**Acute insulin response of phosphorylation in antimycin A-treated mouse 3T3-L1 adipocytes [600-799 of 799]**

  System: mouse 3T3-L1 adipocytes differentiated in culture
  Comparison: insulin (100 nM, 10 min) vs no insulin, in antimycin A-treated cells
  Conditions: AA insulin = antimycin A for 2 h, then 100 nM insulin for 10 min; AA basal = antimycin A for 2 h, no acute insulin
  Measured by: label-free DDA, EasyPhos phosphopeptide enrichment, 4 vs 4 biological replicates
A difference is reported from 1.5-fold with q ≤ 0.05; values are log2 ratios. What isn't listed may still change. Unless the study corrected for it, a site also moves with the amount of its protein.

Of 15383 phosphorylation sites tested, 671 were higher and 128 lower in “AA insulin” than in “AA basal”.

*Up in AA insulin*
  Rin2 S495, Ras and Rab interactor 2 [Q9D684]: +1.2
  Asap1 S858, Arf-GAP with SH3 domain, ANK repeat and PH domain-containing protein 1 [Q9QWY8]: +1.2
  Ahctf1 S1931, Protein ELYS [Q8CJF7]: +1.2
  Depdc5 S579, GATOR1 complex protein DEPDC5 [P61460]: +1.2
  Plin1 S174, Perilipin-1 [Q8CGN5]: +1.2
  Irs1 T448, Insulin receptor substrate 1 [P35569]: +1.2
  Ppp1r37 T575, Protein phosphatase 1 regulatory subunit 37 [Q8BKR5]: +1.2
  Ubxn1 S200, UBX domain-containing protein 1 [Q922Y1]: +1.2
  Sh3pxd2a S546, SH3 and PX domain-containing protein 2A [O89032]: +1.2
  Ano8 S637, Anoctamin-8 [Q6PB70]: +1.1
  Asap1 S854, Arf-GAP with SH3 domain, ANK repeat and PH domain-containing protein 1 [Q9QWY8]: +1.1
  Nup153 S615, Nuclear pore complex protein Nup153 [E9Q3G8]: +1.1
  Bod1l S656, Biorientation of chromosomes in cell division protein 1-like 1 [E9Q6J5]: +1.1
  Psma1 S247, Proteasome subunit alpha type-1 [Q9R1P4]: +1.1
  Nup153 S822, Nuclear pore complex protein Nup153 [E9Q3G8]: +1.1
  Mdm2 S163, E3 ubiquitin-protein ligase Mdm2 [P23804]: +1.1
  Rexo1 S487, RNA exonuclease 1 homolog [Q7TT28]: +1.1
  Pxn Y88, Paxillin [Q8VI36]: +1.1
  Tnks1bp1 S869, 182 kDa tankyrase-1-binding protein [P58871]: +1.1
  Tom1 S160 and/or T164, Target of Myb1 membrane trafficking protein [O88746]: +1.1
  Ahnak S5244, AHNAK nucleoprotein [E9Q616]: +1.1
  Crtc3 T394, CREB-regulated transcription coactivator 3 [Q91X84]: +1.1
  Ahnak2 S346, AHNAK nucleoprotein 2 [Q3URZ6]: +1.1
  Zfp395 T256, Zinc finger protein 395 [E9Q5N9]: +1.1
  Sphk2 S379, Sphingosine kinase 2 [Q9JIA7]: +1.1
  Ncor1 S2348, Nuclear receptor corepressor 1 [Q60974]: +1.1
  Rtkn S106, Rhotekin [Q8C6B2]: +1.1
  Acin1 S710, Apoptotic chromatin condensation inducer in the nucleus [Q9JIX8]: +1.1
  Nolc1 T600, Nucleolar and coiled-body phosphoprotein 1 [E9Q5C9]: +1.1
  Phldb1 S431, Pleckstrin homology-like domain family B member 1 [Q6PDH0]: +1.1
  Arhgef12 S635, Rho guanine nucleotide exchange factor 12 [Q8R4H2]: +1.1
  Zeb2 S647, Zinc finger E-box-binding homeobox 2 [Q9R0G7]: +1.1
  Prkag2 S196, 5'-AMP-activated protein kinase subunit gamma-2 [Q91WG5]: +1.1
  Dmtn S87, Dematin [Q9WV69]: +1.1
  Arhgef12 S1176, Rho guanine nucleotide exchange factor 12 [Q8R4H2]: +1.1
  Supt6h S91, Transcription elongation factor SPT6 [Q62383]: +1.1
  Nfia S281, Nuclear factor 1 A-type [Q02780]: +1.1
  Map1a T504, Microtubule-associated protein 1A [Q9QYR6]: +1.1
  Gphn S188, Gephyrin [Q8BUV3]: +1.1
  Fhod1 S502, FH1/FH2 domain-containing protein 1 [Q6P9Q4]: +1.1
  Map3k2 S153, Mitogen-activated protein kinase kinase kinase 2 [Q61083]: +1.1
  Irs1 T441, Insulin receptor substrate 1 [P35569]: +1.1
  Rptor S863, Regulatory-associated protein of mTOR [Q8K4Q0]: +1.1
  Tfeb S108, Transcription factor EB [Q9R210]: +1.1
  Kdm5c S317, Lysine-specific demethylase 5C [P41230]: +1.1
  Ube3b S420, Ubiquitin-protein ligase E3B [Q9ES34]: +1.0
  Nfia S364, Nuclear factor 1 A-type [Q02780]: +1.0
  Ppp4r2 S226, Serine/threonine-protein phosphatase 4 regulatory subunit 2 [Q0VGB7]: +1.0
  Ehd2 S484, EH domain-containing protein 2 [Q8BH64]: +1.0
  Ahnak T4342, AHNAK nucleoprotein [E9Q616]: +1.0
  Zfp619 S313, Zinc finger protein 619 [G3X9T2]: +1.0
  Pbrm1 S39, Protein polybromo-1 [Q8BSQ9]: +1.0
  Mprip S617, Myosin phosphatase Rho-interacting protein [P97434]: +1.0
  Znf318 S557, Zinc finger protein 318 [Q99PP2]: +1.0
  Slc30a6 S382, Zinc transporter 6 [Q8BJM5]: +1.0
  Prrc2c S1894, Protein PRRC2C [Q3TLH4]: +1.0
  Phc3 S840, Polyhomeotic-like protein 3 [Q8CHP6]: +1.0
  Sorbs1 S254, Sorbin and SH3 domain-containing protein 1 [Q62417]: +1.0
  Six5 S57, Homeobox protein SIX5 [P70178]: +1.0
  Dcaf6 S336, DDB1- and CUL4-associated factor 6 [Q9DC22]: +1.0
  Akap10 S187, A-kinase anchor protein 10, mitochondrial [O88845]: +1.0
  Tnks1bp1 S1657, 182 kDa tankyrase-1-binding protein [P58871]: +1.0
  Cavin2 S24, Caveolae-associated protein 2 [Q63918]: +1.0
  Dnajc2 S49, DnaJ homolog subfamily C member 2 [P54103]: +1.0
  Trip11 S1961, Thyroid hormone receptor interactor 11 [E9Q512]: +1.0
  Stx7 S129, Syntaxin-7 [O70439]: +1.0
  Gorasp2 T222, Golgi reassembly-stacking protein 2 [Q99JX3]: +1.0
  Gorasp2 T225, Golgi reassembly-stacking protein 2 [Q99JX3]: +1.0
  Larp4b S500, La-related protein 4B [Q6A0A2]: +1.0
  Braf S135, Serine/threonine-protein kinase B-raf [P28028]: +1.0
  Carmil1 S1262, F-actin-uncapping protein LRRC16A [Q6EDY6]: +1.0
  Irf3 S171, Interferon regulatory factor 3 [P70671]: +1.0
  Huwe1 S3922 and/or T3927, E3 ubiquitin-protein ligase HUWE1 [Q7TMY8]: +1.0
  Wdr33 S1273, pre-mRNA 3' end processing protein WDR33 [Q8K4P0]: +1.0
  Kmt2d S2231, Histone-lysine N-methyltransferase 2D [Q6PDK2]: +1.0
  Gphn S194, Gephyrin [Q8BUV3]: +1.0
  Zc3h11a S743, Zinc finger CCCH domain-containing protein 11A [Q6NZF1]: +1.0
  Parp4 S1683, Protein mono-ADP-ribosyltransferase PARP4 [E9PYK3]: +1.0
  Dab2ip S702, Disabled homolog 2-interacting protein [Q3UHC7]: +1.0
  Stmn1 S38, Stathmin [P54227]: +1.0
  Kank1 S325, KN motif and ankyrin repeat domains 1 [E9Q238]: +1.0
  Nup98 T670, Nuclear pore complex protein Nup98-Nup96 [Q6PFD9]: +1.0
  Erbin S1125, Erbin [Q80TH2]: +1.0
  Setd2 S753, Histone-lysine N-methyltransferase SETD2 [E9Q5F9]: +1.0
  Ahnak S257, AHNAK nucleoprotein [E9Q616]: +1.0
  Pdap1 S178, 28 kDa heat- and acid-stable phosphoprotein [Q3UHX2]: +1.0
  Abraxas2 S280, BRISC complex subunit Abraxas 2 [Q3TCJ1]: +0.9
  Fam8a1 S45, Family with sequence similarity 8, member A1 [Q3URQ4]: +0.9
  Sh3bp5l S30, SH3 domain-binding protein 5-like [Q99LH9]: +0.9
  Eps15 T779, Epidermal growth factor receptor substrate 15 [P42567]: +0.9
  Tnks1bp1 S568, 182 kDa tankyrase-1-binding protein [P58871]: +0.9
  Fam91a1 S671, Protein FAM91A1 [Q3UVG3]: +0.9
  Lyst S195, Lysosomal-trafficking regulator [P97412]: +0.9
  Usp24 S2558, Ubiquitin carboxyl-terminal hydrolase 24 [B1AY13]: +0.9
  Hspa4 T540, Heat shock 70 kDa protein 4 [Q61316]: +0.9
  Nt5c2 S511, Cytosolic purine 5'-nucleotidase [Q3V1L4]: +0.9
  Ahnak S4789, AHNAK nucleoprotein [E9Q616]: +0.9
  Araf S255, Serine/threonine-protein kinase A-Raf [P04627]: +0.9
  Tnks1bp1 S887, 182 kDa tankyrase-1-binding protein [P58871]: +0.9
  Map4k4 S646, Mitogen-activated protein kinase kinase kinase kinase 4 [P97820]: +0.9
  Dock7 S180, Dedicator of cytokinesis protein 7 [Q8R1A4]: +0.9
  Tns2 Y483, Tensin-2 [Q8CGB6]: +0.9
  Nelfe S115, Negative elongation factor E [P19426]: +0.9
  Thrap3 S238, Thyroid hormone receptor-associated protein 3 [Q569Z6]: +0.9
  Eeig1 S252, Early estrogen-induced gene 1 protein [Q78T81]: +0.9
  Ripor1 S347, Rho family-interacting cell polarization regulator 1 [Q68FE6]: +0.9
  Senp7 S12, Sentrin-specific protease 7 [Q8BUH8]: +0.9
  Cnnm4 S661, Metal transporter CNNM4 [Q69ZF7]: +0.9
  Unk S385, RING finger protein unkempt homolog [Q8BL48]: +0.9
  Nrip1 S808, Nuclear receptor-interacting protein 1 [Q8CBD1]: +0.9
  Ccdc88a S1588, Girdin [Q5SNZ0]: +0.9
  Bbx S242, HMG box transcription factor BBX [Q8VBW5]: +0.9
  Znrf2 S18, E3 ubiquitin-protein ligase ZNRF2 [Q71FD5]: +0.9
  Cast S219, Calpastatin [P51125]: +0.9
  Zc3hc1 S394, Zinc finger C3HC-type protein 1 [Q80YV2]: +0.9
  Phldb2 T400, Pleckstrin homology-like domain family B member 2 [Q8K1N2]: +0.9
  Pdzd8 S973, PDZ domain-containing protein 8 [B9EJ80]: +0.8
  Foxp4 S296, Forkhead box protein P4 [Q9DBY0]: +0.8
  Sipa1l2 S149, Signal-induced proliferation-associated 1-like protein 2 [Q80TE4]: +0.8
  Atg16l1 S287, Autophagy-related protein 16-1 [Q8C0J2]: +0.8
  Maged2 T121, Melanoma-associated antigen D1 [Q9ER67]: +0.8
  Wiz S1045, Protein Wiz [O88286]: +0.8
  Spen S1283, Msx2-interacting protein [Q62504]: +0.8
  Dock7 S888, Dedicator of cytokinesis protein 7 [Q8R1A4]: +0.8
  Sntb2 S373, Beta-2-syntrophin [Q61235]: +0.8
  Cd2ap S404, CD2-associated protein [Q9JLQ0]: +0.8
  Pi4ka S233, Phosphatidylinositol 4-kinase alpha [E9Q3L2]: +0.8
  Cdc42bpa S1706, Serine/threonine-protein kinase MRCK alpha [Q3UU96]: +0.8
  Cobll1 S384, Cordon-bleu protein-like 1 [Q3UMF0]: +0.8
  Stk3 S391, Serine/threonine-protein kinase 3 [Q9JI10]: +0.8
  Ptpn4 S403, Tyrosine-protein phosphatase non-receptor type 4 [Q9WU22]: +0.8
  Zc3hav1 S273, Zinc finger CCCH-type antiviral protein 1 [Q3UPF5]: +0.8
  Bcl9l S1475, B-cell CLL/lymphoma 9-like protein [Q67FY2]: +0.8
  Tns2 S835, Tensin-2 [Q8CGB6]: +0.8
  Mocs2 S23, Molybdopterin synthase catalytic subunit [Q9Z223]: +0.8
  Irs2 S604, Insulin receptor substrate 2 [P81122]: +0.8
  Sh3kbp1 S274, SH3 domain-containing kinase-binding protein 1 [Q8R550]: +0.8
  Pom121 S159, Nuclear envelope pore membrane protein POM 121 [Q8K3Z9]: +0.8
  Pkn2 S582, Serine/threonine-protein kinase N2 [Q8BWW9]: +0.8
  Trim28 S473, Transcription intermediary factor 1-beta [Q62318]: +0.8
  Golgb1 S664, Golgin B1 [E9PVZ8]: +0.8
  Znrf2 S75, E3 ubiquitin-protein ligase ZNRF2 [Q71FD5]: +0.8
  Atg2b S496, Autophagy-related protein 2 homolog B [Q80XK6]: +0.8
  Prrc2a S1217, Protein PRRC2A [Q7TSC1]: +0.8
  Fnbp1l T496, Formin-binding protein 1-like [Q8K012]: +0.8
  Zmynd8 S553, Zinc finger, MYND-type containing 8 [A2A484]: +0.8
  Irs2 S573, Insulin receptor substrate 2 [P81122]: +0.7
  Raver1 S576, Ribonucleoprotein PTB-binding 1 [Q9CW46]: +0.7
  Ahctf1 S1381, Protein ELYS [Q8CJF7]: +0.7
  Arhgef17 S486, Rho guanine nucleotide exchange factor 17 [Q80U35]: +0.7
  Pfkl S775, ATP-dependent 6-phosphofructokinase, liver type [P12382]: +0.7
  Mtss1 S636, Protein MTSS 1 [Q8R1S4]: +0.7
  Ahnak T423, AHNAK nucleoprotein [E9Q616]: +0.7
  Brd8 T264 and/or S268, Bromodomain-containing protein 8 [Q8R3B7]: +0.7
  Tns1 S1126, Tensin-1 [E9Q0S6]: +0.7
  Phf2 S899, Lysine-specific demethylase PHF2 [Q9WTU0]: +0.7
  Ppp6r1 S745, Serine/threonine-protein phosphatase 6 regulatory subunit 1 [Q7TSI3]: +0.7
  Fchsd2 S646, F-BAR and double SH3 domains protein 2 [Q3USJ8]: +0.7
  Ahnak S3140, AHNAK nucleoprotein [E9Q616]: +0.7
  Dbr1 S520, Lariat debranching enzyme [Q923B1]: +0.7
  Irs1 S3, Insulin receptor substrate 1 [P35569]: +0.7
  Pnn S66, Pinin [O35691]: +0.7
  Sh3pxd2a S1029, SH3 and PX domain-containing protein 2A [O89032]: +0.7
  Rasa3 S809, Ras GTPase-activating protein 3 [Q60790]: +0.7
  Dlc1 S129, Rho GTPase-activating protein 7 [Q9R0Z9]: +0.7
  Mast4 S2517, Microtubule-associated serine/threonine-protein kinase 4 [Q811L6]: +0.7
  Prrc2c S102, Protein PRRC2C [Q3TLH4]: +0.7
  Nup155 S994, Nuclear pore complex protein Nup155 [Q99P88]: +0.7
  Tfeb S121, Transcription factor EB [Q9R210]: +0.7
  Zyx S336, Zyxin [Q62523]: +0.7
  Ehbp1l1 S1444, EH domain-binding protein 1-like protein 1 [Q99MS7]: +0.7
  Tnks1bp1 S178, 182 kDa tankyrase-1-binding protein [P58871]: +0.7
  Add1 T614, Alpha-adducin [Q9QYC0]: +0.7
  Tpr T2135, Nucleoprotein TPR [F6ZDS4]: +0.7
  Lats1 S463, Serine/threonine-protein kinase LATS1 [Q8BYR2]: +0.7
  Sorbs1 S261, Sorbin and SH3 domain-containing protein 1 [Q62417]: +0.7
  Tns3 S934, Tensin-3 [Q5SSZ5]: +0.7
  Tcf12 S583, Transcription factor 12 [Q61286]: +0.7
  Emsy T171 and/or S173, BRCA2-interacting transcriptional repressor EMSY [Q8BMB0]: +0.7
  Phldb1 S382, Pleckstrin homology-like domain family B member 1 [Q6PDH0]: +0.7
  Pcnp T139, PEST proteolytic signal-containing nuclear protein [Q6P8I4]: +0.7
  Tut4 S176, Terminal uridylyltransferase 4 [B2RX14]: +0.7
  Gab1 S266, GRB2-associated-binding protein 1 [Q9QYY0]: +0.7
  Zfr S1054, Zinc finger RNA-binding protein [O88532]: +0.7
  Specc1 S847, Cytospin-B [Q5SXY1]: +0.6
  Srrm2 S2335, Serine/arginine repetitive matrix protein 2 [Q8BTI8]: +0.6
  Ppp1r10 S313, Serine/threonine-protein phosphatase 1 regulatory subunit 10 [Q80W00]: +0.6
  Ldb3 S179, LIM domain-binding protein 3 [Q9JKS4]: +0.6
  Sntb2 S375, Beta-2-syntrophin [Q61235]: +0.6
  Cd2ap S458, CD2-associated protein [Q9JLQ0]: +0.6
  Srrm2 S1650, Serine/arginine repetitive matrix protein 2 [Q8BTI8]: +0.6
  Mia2 S1271, Melanoma inhibitory activity protein 2 [Q91ZV0]: +0.6
  Snx9 S175, Sorting nexin-9 [Q91VH2]: +0.6
  Golga4 S41, Golgin subfamily A member 4 [Q91VW5]: +0.6
  Zc3hc1 S343, Zinc finger C3HC-type protein 1 [Q80YV2]: +0.6
  Prkag2 S122, 5'-AMP-activated protein kinase subunit gamma-2 [Q91WG5]: +0.6
  Zkscan3 S223, Zinc finger protein with KRAB and SCAN domains 3 [Q91VW9]: +0.6
  Uba1 S13, Ubiquitin-like modifier-activating enzyme 1 [Q02053]: +0.6
  Pum2 S102, Pumilio homolog 2 [Q80U58]: +0.6
  Eif4ebp1 Y33, Eukaryotic translation initiation factor 4E-binding protein 1 [Q60876]: +0.6